== A0A147BMG4 (Putative antigen b membrane protein), Ixodes ricinus ==

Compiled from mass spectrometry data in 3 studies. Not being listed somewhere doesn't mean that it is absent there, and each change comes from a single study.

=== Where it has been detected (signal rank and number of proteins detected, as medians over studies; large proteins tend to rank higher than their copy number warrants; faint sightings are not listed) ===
  midgut; rank 250 of 820 (3 studies, 110 to 260)

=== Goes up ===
  two days of feeding vs unfed [midgut of Ixodes ricinus nymphs]: 3.2x (n=3)
  fully fed vs unfed [midgut of Ixodes ricinus nymphs]: 10x (n=3)
  1 day of feeding vs unfed [midgut of adult female Ixodes ricinus ticks]: 2.7x (n=3)
  3 days of feeding vs unfed [midgut of adult female Ixodes ricinus ticks]: 4.7x (n=3)
  5 days of feeding vs unfed [midgut of adult female Ixodes ricinus ticks]: 2.8x (n=3)

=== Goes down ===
  4 weeks after detachment vs 14 days after detachment [midgut of Ixodes ricinus nymphs]: 2x (n=3)
  4 days after detachment vs unfed [midgut of adult female Ixodes ricinus ticks]: 3.5x (n=3)